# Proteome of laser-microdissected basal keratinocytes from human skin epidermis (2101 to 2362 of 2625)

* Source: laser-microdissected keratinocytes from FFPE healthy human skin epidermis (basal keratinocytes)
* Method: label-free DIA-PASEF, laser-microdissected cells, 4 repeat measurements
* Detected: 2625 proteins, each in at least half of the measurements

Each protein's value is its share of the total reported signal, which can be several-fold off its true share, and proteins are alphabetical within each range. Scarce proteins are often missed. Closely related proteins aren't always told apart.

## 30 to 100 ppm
CARMIL1 (F-actin-uncapping protein LRRC16A); GTF3C4 (General transcription factor 3C polypeptide 4); MBD2 (Methyl-CpG-binding domain protein 2); MIOS (GATOR2 complex protein MIOS); P4HA1 (Prolyl 4-hydroxylase subunit alpha-1); SHPK (Sedoheptulokinase).

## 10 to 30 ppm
AAAS (Aladin); AACS (Acetoacetyl-CoA synthetase); ABCD3 (ATP-binding cassette sub-family D member 3); ABHD10 (Palmitoyl-protein thioesterase ABHD10, mitochondrial); ACADS (Short-chain specific acyl-CoA dehydrogenase, mitochondrial); ACOT7 (Cytosolic acyl coenzyme A thioester hydrolase); ACP3 (Prostatic acid phosphatase); ACSS1 (Acetyl-coenzyme A synthetase 2-like, mitochondrial); ACTR10 (Actin-related protein 10); AIMP2 (Aminoacyl tRNA synthase complex-interacting multifunctional protein 2); AJUBA (LIM domain-containing protein ajuba); ALCAM (CD166 antigen); ALDH18A1 (Delta-1-pyrroline-5-carboxylate synthase); ANO1 (Anoctamin-1); APCS (Serum amyloid P-component); ARHGAP17 (Rho GTPase-activating protein 17); ARHGEF5 (Rho guanine nucleotide exchange factor 5); ARID1A (AT-rich interactive domain-containing protein 1A).
ARL2 (ADP-ribosylation factor-like protein 2); ARMC1 (Armadillo repeat-containing protein 1); ARMC10 (Armadillo repeat-containing protein 10); ATAD1 (Outer mitochondrial transmembrane helix translocase); ATG7 (Ubiquitin-like modifier-activating enzyme ATG7); ATP13A1 (Endoplasmic reticulum transmembrane helix translocase); AUP1 (Lipid droplet-regulating VLDL assembly factor AUP1); AZGP1 (Zinc-alpha-2-glycoprotein); BASP1 (Brain acid soluble protein 1); BCL2L13 (Bcl-2-like protein 13); BYSL (Bystin); C1orf198 (Uncharacterized protein C1orf198); C4A/C4B (Complement C4-A); C4BPA (C4b-binding protein alpha chain); CAB39 (Calcium-binding protein 39); CAMK2G (Calcium/calmodulin-dependent protein kinase type II subunit gamma); CAPN7 (Calpain-7); CARD19 (Caspase recruitment domain-containing protein 19).
CCDC22 (Coiled-coil domain-containing protein 22); CCDC43 (Coiled-coil domain-containing protein 43); CDC42BPG (Serine/threonine-protein kinase MRCK gamma); CDK5RAP3 (CDK5 regulatory subunit-associated protein 3); CDK7 (Cyclin-dependent kinase 7); CHAMP1 (Chromosome alignment-maintaining phosphoprotein 1); CNOT9 (CCR4-NOT transcription complex subunit 9); COBL (Protein cordon-bleu); COMMD9 (COMM domain-containing protein 9); CPOX (Oxygen-dependent coproporphyrinogen-III oxidase, mitochondrial); CPSF3 (Cleavage and polyadenylation specificity factor subunit 3); CRABP2 (Cellular retinoic acid-binding protein 2); CSTF3 (Cleavage stimulation factor subunit 3); CTDSP1 (Carboxy-terminal domain RNA polymerase II polypeptide A small phosphatase 1); CZIB (CXXC motif containing zinc binding protein); DCAKD (Dephospho-CoA kinase domain-containing protein); DCTN4 (Dynactin subunit 4); DCTPP1 (dCTP pyrophosphatase 1).
DCUN1D1 (DCN1-like protein 1); DDX51 (ATP-dependent RNA helicase DDX51); DFFA (DNA fragmentation factor subunit alpha); DHX36 (ATP-dependent DNA/RNA helicase DHX36); DIDO1 (Death-inducer obliterator 1); DMAC2L (ATP synthase subunit s, mitochondrial); DNAAF5 (Dynein axonemal assembly factor 5); DNAJA2 (DnaJ homolog subfamily A member 2); DNAJB2 (DnaJ homolog subfamily B member 2); DNPH1 (5-hydroxymethyl-dUMP N-hydrolase); DOCK1 (Dedicator of cytokinesis protein 1); DOCK7 (Dedicator of cytokinesis protein 7); ECPAS (Proteasome adapter and scaffold protein ECM29); EEF1E1 (Eukaryotic translation elongation factor 1 epsilon-1); EEF2K (Eukaryotic elongation factor 2 kinase); EIF5B (Eukaryotic translation initiation factor 5B); ENDOU (Uridylate-specific endoribonuclease); EP300 (Histone acetyltransferase p300).
ERC1 (ELKS/Rab6-interacting/CAST family member 1); ESRP2 (Epithelial splicing regulatory protein 2); EXOC8 (Exocyst complex component 8); EXOSC7 (Exosome complex component RRP42); FAM83C (Protein FAM83C); FLYWCH2 (FLYWCH family member 2); FN1 (Fibronectin); FUCA1 (Tissue alpha-L-fucosidase); GAA (Lysosomal alpha-glucosidase); GAPVD1 (GTPase-activating protein and VPS9 domain-containing protein 1); GATAD2A (Transcriptional repressor p66-alpha); GFPT1 (Glutamine--fructose-6-phosphate aminotransferase [isomerizing] 1); GOLGB1 (Golgin subfamily B member 1); GPATCH8 (G patch domain-containing protein 8); GPHN (Gephyrin); GRIPAP1 (GRIP1-associated protein 1); GSTA4 (Glutathione S-transferase A4); GTF3C1 (General transcription factor 3C polypeptide 1).
GTF3C3 (General transcription factor 3C polypeptide 3); H6PD (GDH/6PGL endoplasmic bifunctional protein); HAT1 (Histone acetyltransferase type B catalytic subunit); HECA (Headcase protein homolog); HERC4 (Probable E3 ubiquitin-protein ligase HERC4); HIBADH (3-hydroxyisobutyrate dehydrogenase, mitochondrial); HINT2 (Adenosine 5'-monophosphoramidase HINT2); HLA-DRA (HLA class II histocompatibility antigen, DR alpha chain); HOOK2 (Protein Hook homolog 2); HPRT1 (Hypoxanthine-guanine phosphoribosyltransferase); HTATIP2 (Protein HTATIP2); IPO5 (Importin-5); IPO9 (Importin-9); ITPR2 (Inositol 1,4,5-trisphosphate-gated calcium channel ITPR2); KDM3B (Lysine-specific demethylase 3B); KDSR (3-ketodihydrosphingosine reductase); KIF2A (Kinesin-like protein KIF2A); KLC1 (Kinesin light chain 1).
KRI1 (Protein KRI1 homolog); KRT8 (Keratin, type II cytoskeletal 8); LAMB1 (Laminin subunit beta-1); LIG3 (DNA ligase 3); LLGL1 (Lethal(2) giant larvae protein homolog 1); LLGL2 (LLGL scribble cell polarity complex component 2); LRRFIP2 (Leucine-rich repeat flightless-interacting protein 2); LSG1 (Large subunit GTPase 1 homolog); LSM14A (Protein LSM14 homolog A); LXN (Latexin); LZTFL1 (Leucine zipper transcription factor-like protein 1); MAB21L4 (Protein mab-21-like 4); MAK16 (Protein MAK16 homolog); MAP7 (Ensconsin); MARK2 (Serine/threonine-protein kinase MARK2); MBOAT7 (Membrane-bound acylglycerophosphatidylinositol O-acyltransferase MBOAT7); MED23 (Mediator of RNA polymerase II transcription subunit 23); METTL3 (N(6)-adenosine-methyltransferase catalytic subunit METTL3).
MIPEP (Mitochondrial intermediate peptidase); MIX23 (Protein MIX23); MMS19 (MMS19 nucleotide excision repair protein homolog); MON2 (Protein MON2 homolog); MRPL15 (Large ribosomal subunit protein uL15m); MRPL21 (Large ribosomal subunit protein bL21m); MRPL37 (Large ribosomal subunit protein mL37); MRPL41 (Large ribosomal subunit protein mL41); MRPL46 (Large ribosomal subunit protein mL46); MRPL9 (Large ribosomal subunit protein bL9m); MSH2 (DNA mismatch repair protein Msh2); NADK2 (NAD kinase 2, mitochondrial); NAXE (NAD(P)H-hydrate epimerase); NCBP1 (Nuclear cap-binding protein subunit 1); NCOR2 (Nuclear receptor corepressor 2); NEBL (Nebulette); NECAP2 (Adaptin ear-binding coat-associated protein 2); NECTIN2 (Nectin-2).
NFS1 (Cysteine desulfurase); NHLRC2 (NHL repeat-containing protein 2); NIPSNAP1 (Protein NipSnap homolog 1); NR3C1 (Glucocorticoid receptor); NRF1 (Nuclear respiratory factor 1); NUDT16 (U8 snoRNA-decapping enzyme); NUDT19 (Acyl-coenzyme A diphosphatase NUDT19); NUP210 (Nuclear pore membrane glycoprotein 210); NUP214 (Nuclear pore complex protein Nup214); NUP35 (Nucleoporin NUP35); NUP62 (Nuclear pore glycoprotein p62); OTULIN (Ubiquitin thioesterase otulin); OXCT1 (Succinyl-CoA:3-ketoacid coenzyme A transferase 1, mitochondrial); PAPOLA (Poly(A) polymerase alpha); PARD3 (Partitioning defective 3 homolog); PCCA (Propionyl-CoA carboxylase alpha chain, mitochondrial); PCCB (Propionyl-CoA carboxylase beta chain, mitochondrial); PEA15 (Astrocytic phosphoprotein PEA-15).
PELP1 (Proline-, glutamic acid- and leucine-rich protein 1); PFAS (Phosphoribosylformylglycinamidine synthase); PFDN4 (Prefoldin subunit 4); PHLDA3 (Pleckstrin homology-like domain family A member 3); PHYHD1 (Phytanoyl-CoA dioxygenase domain-containing protein 1); PLCB3 (1-phosphatidylinositol 4,5-bisphosphate phosphodiesterase beta-3); PMPCA (Mitochondrial-processing peptidase subunit alpha); PNKP (Bifunctional polynucleotide phosphatase/kinase); POLR2H (DNA-directed RNA polymerases I, II, and III subunit RPABC3); PPAT (Amidophosphoribosyltransferase); PPID (Peptidyl-prolyl cis-trans isomerase D); PPM1G (Protein phosphatase 1G); PPOX (Protoporphyrinogen oxidase); PPP2R5A (Serine/threonine-protein phosphatase 2A 56 kDa regulatory subunit alpha isoform); PRCC (Proline-rich protein PRCC); PRKACA (cAMP-dependent protein kinase catalytic subunit alpha); PRRC2C (Protein PRRC2C); PSMB10 (Proteasome subunit beta type-10).
PTP4A1 (Protein tyrosine phosphatase type IVA 1); PTPN13 (Tyrosine-protein phosphatase non-receptor type 13); PTRHD1 (Putative peptidyl-tRNA hydrolase PTRHD1); RBM12B (RNA-binding protein 12B); RBM27 (RNA-binding protein 27); RCL1 (RNA 3'-terminal phosphate cyclase-like protein); RDH11 (Retinol dehydrogenase 11); RETSAT (All-trans-retinol 13,14-reductase); RHOG (Rho-related GTP-binding protein RhoG); RIDA (2-iminobutanoate/2-iminopropanoate deaminase); RING1 (E3 ubiquitin-protein ligase RING1); RMDN1 (Regulator of microtubule dynamics protein 1); RNF40 (E3 ubiquitin-protein ligase BRE1B); RNMT (mRNA cap guanine-N(7) methyltransferase); RPS17 (Small ribosomal subunit protein eS17); RPS19BP1 (Active regulator of SIRT1); RRAGC (Ras-related GTP-binding protein C); RRP15 (RRP15-like protein).
RRP1B (Ribosomal RNA processing protein 1 homolog B); SAMM50 (Sorting and assembly machinery component 50 homolog); SARS2 (Serine--tRNA ligase, mitochondrial); SART1 (U4/U6.U5 tri-snRNP-associated protein 1); SCAF4 (SR-related and CTD-associated factor 4); SCAMP3 (Secretory carrier-associated membrane protein 3); SCEL (Sciellin); SCO1 (Protein SCO1 homolog, mitochondrial); SEH1L (Nucleoporin SEH1); SEPHS1 (Selenide, water dikinase 1); SF3B4 (Splicing factor 3B subunit 4); SIN3A (Paired amphipathic helix protein Sin3a); SKIC2 (Superkiller complex protein 2); SLAIN2 (SLAIN motif-containing protein 2); SLC25A10 (Mitochondrial dicarboxylate carrier); SLK (STE20-like serine/threonine-protein kinase); SNAP23 (Synaptosomal-associated protein 23); SNAP29 (Synaptosomal-associated protein 29).
SNCA (Alpha-synuclein); SREK1 (Splicing regulatory glutamine/lysine-rich protein 1); SRP9 (Signal recognition particle 9 kDa protein); SRRM1 (Serine/arginine repetitive matrix protein 1); STAG1 (Cohesin subunit SA-1); STAG2 (Cohesin subunit SA-2); STAMBP (STAM-binding protein); STAT5A/STAT5B (Signal transducer and activator of transcription 5A); STRN (Striatin); STXBP5 (Syntaxin-binding protein 5); SVIL (Supervillin); TERF2IP (Telomeric repeat-binding factor 2-interacting protein 1); THOC2 (THO complex subunit 2); THOC6 (THO complex subunit 6); TLE3 (Transducin-like enhancer protein 3); TM9SF3 (Transmembrane 9 superfamily member 3); TMEM126A (Transmembrane protein 126A); TMEM167A (Protein kish-A).
TMX3 (Protein disulfide-isomerase TMX3); TOM1 (Target of Myb1 membrane trafficking protein); TOMM40 (Mitochondrial import receptor subunit TOM40 homolog); TP53I11 (Tumor protein p53-inducible protein 11); TRADD (Tumor necrosis factor receptor type 1-associated DEATH domain protein); TRPM4 (Transient receptor potential cation channel subfamily M member 4); TTC38 (Tetratricopeptide repeat protein 38); TXLNA (Alpha-taxilin); UBE2K (Ubiquitin-conjugating enzyme E2 K); UBE3C (Ubiquitin-protein ligase E3C); UBXN7 (UBX domain-containing protein 7); UPF2 (Regulator of nonsense transcripts 2); USP47 (Ubiquitin carboxyl-terminal hydrolase 47); USP9X (Ubiquitin carboxyl-terminal hydrolase 9X); UTP20 (Small subunit processome component 20 homolog); VPS45 (Vacuolar protein sorting-associated protein 45); VPS52 (Vacuolar protein sorting-associated protein 52 homolog); WDR36 (WD repeat-containing protein 36).
WDR47 (WD repeat-containing protein 47); XRN1 (5'-3' exoribonuclease 1); YAP1 (Transcriptional coactivator YAP1); YKT6 (Synaptobrevin homolog YKT6).